**MAM3 Protein MAM3 in Saccharomyces cerevisiae**

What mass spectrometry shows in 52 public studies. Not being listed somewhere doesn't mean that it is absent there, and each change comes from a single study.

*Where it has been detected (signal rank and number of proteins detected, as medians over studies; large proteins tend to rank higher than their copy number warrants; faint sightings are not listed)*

• colonies: no. 1300 of 2500 (1 study)
• meiotic cells: no. 1700 of 2600 (1 study)
• cultured cells: no. 2000 of 3700 (43 studies, middle half 1500 to 2200)

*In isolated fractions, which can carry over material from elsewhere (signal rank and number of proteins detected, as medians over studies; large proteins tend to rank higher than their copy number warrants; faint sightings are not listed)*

• cultured cells, vacuolar membrane: no. 120 of 2600 (1 study)
• cultured cells, ER membranes, Rtn1 immunoisolation: no. 240 of 2300 (1 study)
• cultured cells, ER membranes, Elo3 immunoisolation: no. 250 of 2100 (1 study)
• cultured cells, vacuoles: no. 270 of 2000 (2 studies, 130 to 410)
• cultured cells, carbonate-washed membranes: no. 440 of 2900 (1 study)
• cultured cells, 6,000 g pellet: no. 700 of 4000 (1 study)
• cultured cells, crude membranes: no. 910 of 3500 (1 study)
• cultured cells, 3,000 g pellet: no. 1200 of 3900 (1 study)

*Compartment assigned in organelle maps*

• vacuole: yeast cells

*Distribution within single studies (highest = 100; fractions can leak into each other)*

• fractions of cultured cells: ER membranes, Rtn1 immunoisolation 100, carbonate-washed membranes 82, crude membranes 42, whole 16
• fractions of cultured cells: 30 kDa filter retentate 100, 50 kDa filter retentate 59, 100 kDa filter retentate 38
• fractions of cultured cells: 6,000 g pellet 100, 3,000 g pellet 61, 1,000 g pellet 44, 12,000 g pellet 39, down to 78,000 g pellet 1

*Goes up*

• tunicamycin (4 h) vs untreated, in wild-type Saccharomyces cerevisiae cells grown in SCD medium: 1.7× (n=4)
• 46 °C for 10 min vs 25 °C, in soluble fraction of Saccharomyces cerevisiae cultures: 2.3× (n=3)

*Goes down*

• nitrogen limitation (C/N 50) vs carbon limitation, in Saccharomyces cerevisiae chemostat cultures at dilution rate 0.2 per hour: 1.5× (n=2)
• desiccated and rehydrated soluble fraction vs total lysate, in clarified lysate of Saccharomyces cerevisiae BY4742 cells from log-phase culture: 1.7× (n=3)

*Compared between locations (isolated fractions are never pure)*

• Elo3-isolated ER membranes vs whole cell lysate, in Saccharomyces cerevisiae cells expressing Elo3 bait grown in SCD complete medium: 9.5× higher (n=3)
• Rtn1-isolated ER membranes vs whole cell lysate, in Saccharomyces cerevisiae cells expressing Rtn1 bait grown in SCD complete medium: 9.6× higher (n=3)

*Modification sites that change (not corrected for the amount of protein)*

• S435 phosphorylation (Q12296): nitrogen starvation vs exponential growth, wild type, in Saccharomyces cerevisiae wild-type cells grown in synthetic dextrose complete medium: 3.6× lower (n=6)
• S435 phosphorylation (Q12296): starvation vs exponential growth, in Saccharomyces cerevisiae BY4741 cells: 2.3× higher (n=2)
• S439 phosphorylation (Q12296): starvation vs exponential growth, in Saccharomyces cerevisiae BY4741 cells: 3× lower (n=2)
• S443 phosphorylation (Q12296): nitrogen starvation vs exponential growth, wild type, in Saccharomyces cerevisiae wild-type cells grown in synthetic dextrose complete medium: 2.5× higher (n=6)
• S443 phosphorylation (Q12296): starvation vs exponential growth, in Saccharomyces cerevisiae BY4741 cells: 2.3× higher (n=2)
• S447 phosphorylation (Q12296): nitrogen starvation vs exponential growth, wild type, in Saccharomyces cerevisiae wild-type cells grown in synthetic dextrose complete medium: 2.4× higher (n=6)
• S447 phosphorylation (Q12296): starvation vs exponential growth, in Saccharomyces cerevisiae BY4741 cells: 8.6× higher (n=2)
• S475 phosphorylation (Q12296): rim15 deletion vs wild type, both treated with rapamycin for 1 h, in Saccharomyces cerevisiae cells grown in synthetic dextrose complete medium: 1.9× higher (n=3)
• S475 phosphorylation (Q12296): starvation vs exponential growth, in Saccharomyces cerevisiae BY4741 cells: 2.8× lower (n=2)
• S522 phosphorylation (Q12296): heat shock vs exponential growth, both untreated, in Saccharomyces cerevisiae cells grown in SD medium: 3.4× lower (n=3)
• S522 phosphorylation (Q12296): starvation vs exponential growth, in Saccharomyces cerevisiae BY4741 cells: 5× higher (n=2)
• S523 phosphorylation (Q12296): 8 days of starvation vs exponential growth, both untreated, in Saccharomyces cerevisiae cells grown in SD medium: 3.9× higher (n=3)
• S523 phosphorylation (Q12296): starvation vs exponential growth, in Saccharomyces cerevisiae BY4741 cells: 4.2× higher (n=2)
• S527 phosphorylation (Q12296): rapamycin for 1 h vs untreated, in npr1 deletion cells, in Saccharomyces cerevisiae cells grown in synthetic dextrose complete medium: 1.5× higher (n=3)
• S527 phosphorylation (Q12296): 8 days of starvation vs exponential growth, both untreated, in Saccharomyces cerevisiae cells grown in SD medium: 3.8× higher (n=3)
• S527 phosphorylation (Q12296): starvation vs exponential growth, in Saccharomyces cerevisiae BY4741 cells: 2.2× higher (n=2)
• S532 phosphorylation (Q12296): rapamycin for 1 h vs untreated, in npr1 deletion cells, in Saccharomyces cerevisiae cells grown in synthetic dextrose complete medium: 2.7× lower (n=3)
• S532 phosphorylation (Q12296): nitrogen starvation vs exponential growth, wild type, in Saccharomyces cerevisiae wild-type cells grown in synthetic dextrose complete medium: 2× lower (n=6)
• S562 phosphorylation (Q12296): nitrogen starvation vs exponential growth, wild type, in Saccharomyces cerevisiae wild-type cells grown in synthetic dextrose complete medium: 7.4× higher (n=6)
• S578 phosphorylation (Q12296): nitrogen starvation vs exponential growth, wild type, in Saccharomyces cerevisiae wild-type cells grown in synthetic dextrose complete medium: 2× higher (n=6)
• S578 phosphorylation (Q12296): starvation vs exponential growth, in Saccharomyces cerevisiae BY4741 cells: 12× higher (n=2)
• S581 phosphorylation (Q12296): nitrogen starvation vs exponential growth, wild type, in Saccharomyces cerevisiae wild-type cells grown in synthetic dextrose complete medium: 1.9× higher (n=6)
• S581 phosphorylation (Q12296): starvation vs exponential growth, in Saccharomyces cerevisiae BY4741 cells: 9.5× higher (n=2)
• S603 phosphorylation (Q12296): nitrogen starvation vs exponential growth, wild type, in Saccharomyces cerevisiae wild-type cells grown in synthetic dextrose complete medium: 1.7× lower (n=6)
• S614 phosphorylation (Q12296): rapamycin for 1 h vs untreated, in npr1 deletion cells, in Saccharomyces cerevisiae cells grown in synthetic dextrose complete medium: 2.3× lower (n=3)
• S614 phosphorylation (Q12296): nitrogen starvation vs exponential growth, wild type, in Saccharomyces cerevisiae wild-type cells grown in synthetic dextrose complete medium: 5× lower (n=6)
• S614 and/or T617 phosphorylation (Q12296): starvation vs exponential growth, in Saccharomyces cerevisiae BY4741 cells: 6.9× lower (n=2)
• S637 phosphorylation (Q12296): 8 days of starvation vs exponential growth, both untreated, in Saccharomyces cerevisiae cells grown in SD medium: 2.4× lower (n=3)
• S637 phosphorylation (Q12296): heat shock vs exponential growth, both untreated, in Saccharomyces cerevisiae cells grown in SD medium: 2.1× higher (n=3)
• S660 and/or S663 phosphorylation (Q12296): 8 days of starvation vs exponential growth, both untreated, in Saccharomyces cerevisiae cells grown in SD medium: quantified only in day 8 untreated (n=3)
• T519 phosphorylation (Q12296): 8 days of starvation vs exponential growth, both untreated, in Saccharomyces cerevisiae cells grown in SD medium: 6.2× higher (n=3)
• T519 phosphorylation (Q12296): starvation vs exponential growth, in Saccharomyces cerevisiae BY4741 cells: 4.6× higher (n=2)
• T617 phosphorylation (Q12296): rapamycin for 1 h vs untreated, in npr1 deletion cells, in Saccharomyces cerevisiae cells grown in synthetic dextrose complete medium: 2× lower (n=3)
• T617 phosphorylation (Q12296): nitrogen starvation vs exponential growth, wild type, in Saccharomyces cerevisiae wild-type cells grown in synthetic dextrose complete medium: 4.6× lower (n=6)